# pdeN, Probable cyclic di-GMP phosphodiesterase PdeN in Escherichia coli

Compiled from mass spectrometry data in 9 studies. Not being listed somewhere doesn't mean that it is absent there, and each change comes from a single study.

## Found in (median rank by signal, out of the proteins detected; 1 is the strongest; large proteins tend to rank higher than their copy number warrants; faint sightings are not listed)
- biofilm — no. 1200 of 2400 (1 study)
- cultured cells — no. 1500 of 2400 (4 studies, 870 to 1700)
- cultured cells (Escherichia coli with Escherichia virus T7) — no. 1800 of 2700 (1 study)

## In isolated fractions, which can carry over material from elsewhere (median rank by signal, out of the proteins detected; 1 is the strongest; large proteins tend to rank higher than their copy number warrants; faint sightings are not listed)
- cultured cells, protein aggregates — no. 330 of 2400 (1 study)
- cultured cells, membrane vesicles, gradient fraction 4 — no. 390 of 2000 (1 study)
- cultured cells, membrane vesicles, gradient fraction 3 — no. 380 of 1600 (1 study)
- cultured cells, membrane vesicles, gradient fraction 5 — no. 430 of 2000 (1 study)
- cultured cells, membrane vesicles, gradient fraction 6 — no. 520 of 2000 (1 study)

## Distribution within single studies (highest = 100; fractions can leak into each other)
- fractions of cultured cells: membrane vesicles, gradient fraction 4 100, membrane vesicles, gradient fraction 3 87, membrane vesicles, gradient fraction 5 82, membrane vesicles, gradient fraction 6 63, down to membrane vesicles 31

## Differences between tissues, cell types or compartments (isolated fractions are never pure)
- Escherichia coli K-12 MG1655 cells grown in LB to early stationary phase | Tris/Triton X-100-soluble fraction vs Tris-soluble fraction | quantified only in Triton-soluble (n=3)